# Escherichia coli pepB Peptidase B [P37095]

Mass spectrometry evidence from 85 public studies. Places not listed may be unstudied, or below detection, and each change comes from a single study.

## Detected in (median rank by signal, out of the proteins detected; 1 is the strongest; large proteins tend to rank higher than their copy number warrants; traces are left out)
adhered cells [no. 170 of 1000 (1 study)]
cultured cells (Escherichia coli with Piromyces finnis) [no. 210 of 1600 (1 study)]
biofilm [no. 280 of 2100 (2 studies, 250 to 310)]
cultured cells [no. 280 of 1600 (71 studies, middle half 220 to 370)]
cultured cells (Escherichia coli with Escherichia phage hildybeyeler) [no. 350 of 2400 (1 study)]
cultured cells (Escherichia coli with Escherichia virus T7) [no. 410 of 2700 (1 study)]
cultured cells (Escherichia coli with Eggerthella lenta) [no. 340 of 1300 (1 study)]
SNU-C5 cells (Homo sapiens with Escherichia coli) [no. 4900 of 9100 (1 study)]

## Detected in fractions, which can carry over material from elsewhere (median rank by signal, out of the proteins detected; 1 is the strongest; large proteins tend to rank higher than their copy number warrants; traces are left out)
cultured cells, soluble high molecular weight fraction [no. 140 of 1800 (1 study)]
cultured cells, 20S particles [no. 120 of 1100 (1 study)]
cultured cells, 30S ribosomal particles [no. 180 of 1000 (1 study)]
cultured cells, 40S particles [no. 210 of 1000 (1 study)]
cultured cells, soluble fraction [no. 330 of 2100 (1 study)]
cultured cells, protein aggregates [no. 410 of 2400 (1 study)]
cultured cells, inclusion bodies [no. 300 of 1100 (1 study)]
culture medium (Escherichia phage lambda with Escherichia coli) [no. 340 of 1500 (1 study)]
cultured cells, insoluble fraction [no. 390 of 1900 (3 studies, 280 to 580)]
cultured cells, membrane vesicles, gradient fraction 10 [no. 340 of 1100 (1 study)]
cultured cells, membrane vesicles [no. 400 of 1500 (1 study)]
cultured cells, membrane vesicles, gradient fraction 8 [no. 510 of 2000 (1 study)]

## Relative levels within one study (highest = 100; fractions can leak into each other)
fractions of cultured cells: membrane vesicles, gradient fraction 8 100, membrane vesicles 95, membrane vesicles, gradient fraction 10 81, membrane vesicles, gradient fraction 7 69, down to membrane vesicles, gradient fraction 3 37
fractions of cultured cells: Tris-soluble fraction 100

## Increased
L31 deletion vs wild type [Escherichia coli K-12 MG1655 cells]: 1.5-fold (n=3)
editing-deficient IleRS vs wild-type IleRS, both with clpB deletion and norvaline added [Escherichia coli K-12 cells]: 2-fold (n=4)
norvaline added vs no addition, editing-deficient IleRS with clpB deletion [Escherichia coli K-12 cells]: 1.9-fold (n=4)
norvaline added vs no addition, editing-deficient IleRS [Escherichia coli K-12 cells]: 1.7-fold (n=4)
exponential phase vs lag phase [Escherichia coli K-12 DH5α cells grown in M9LB medium]: 1.4-fold (n=3)
exponential phase vs lag phase [OOPS interphase (protein-RNA adducts) from UV-cross-linked Escherichia coli K-12 DH5α cells grown in M9LB medium]: 1.3-fold (n=3)
hfq deletion vs wild type [Escherichia coli K-12 MG1655 cells grown in Gutnick minimal medium and nitrogen-starved for 24 h]: 1.7-fold (n=3)
0.95 mM glyphosate from start (chronic) vs vehicle control [Escherichia coli K-12 MG1655 cultures in minimal medium]: 2-fold (n=3)
0.95 mM glyphosate added at 4 h (acute) vs vehicle control [Escherichia coli K-12 MG1655 cultures in minimal medium]: 1.6-fold (n=3)
evolved K4Me1 vs K4e parental strain, during mevalonate production [engineered formatotrophic Escherichia coli K4 strains carrying the mevalonate pathway plasmid]: 2.1-fold (n=4)
evolved K4Me2 vs K4e parental strain, during mevalonate production [engineered formatotrophic Escherichia coli K4 strains carrying the mevalonate pathway plasmid]: 2.8-fold (n=4)
evolved K4Me1 vs K4e parental strain [engineered formatotrophic Escherichia coli K4 strains]: 1.9-fold (n=3)
evolved K4Me2 vs K4e parental strain [engineered formatotrophic Escherichia coli K4 strains]: 1.9-fold (n=3)
glucose plus casamino acids vs glucose only, strain LY177 [Escherichia coli cells grown in M9 minimal medium]: 1.7-fold (n=3)
EPEC-0 infection (2 h) vs uninfected [human SNU-C5 colorectal cancer cells]: 13-fold (n=2)
EPEC-1 infection (2 h) vs uninfected [human SNU-C5 colorectal cancer cells]: 65-fold (n=2)
EPEC-2 infection (2 h) vs uninfected [human SNU-C5 colorectal cancer cells]: 55-fold (n=2)
EPEC-1 TirAA infection (2 h) vs uninfected [human SNU-C5 colorectal cancer cells]: 78-fold (n=2)

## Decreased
fur deletion vs wild type, anaerobic growth [uropathogenic Escherichia coli CFT073 cells grown in MOPS glucose minimal medium]: 2-fold (n=3)
fur deletion vs wild type, anaerobic growth [Escherichia coli K-12 MG1655 cells grown in MOPS glucose minimal medium]: 2.2-fold (n=3)
fur deletion vs wild type, aerobic growth [Escherichia coli K-12 MG1655 cells grown in MOPS glucose minimal medium]: 2-fold (n=3)
90 min outgrowth vs stationary phase (0 min) [Escherichia coli K-12 cells growing in LB]: 2.7-fold (n=2)
early stationary phase vs exponential phase [OOPS interphase (protein-RNA adducts) from UV-cross-linked Escherichia coli K-12 DH5α cells grown in M9LB medium]: 1.5-fold (n=3)
strain LY177 vs strain BW25113, both in glucose [Escherichia coli cells grown in M9 minimal medium]: 1.8-fold (n=3)

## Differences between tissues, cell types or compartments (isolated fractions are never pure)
Tris/Triton X-100-soluble fraction vs Tris-soluble fraction [Escherichia coli K-12 MG1655 cells grown in LB to early stationary phase]: quantified only in Tris-soluble (n=3)
outer membrane vesicles vs parent whole bacteria [Escherichia coli cultured cells]: 32-fold lower (n=3)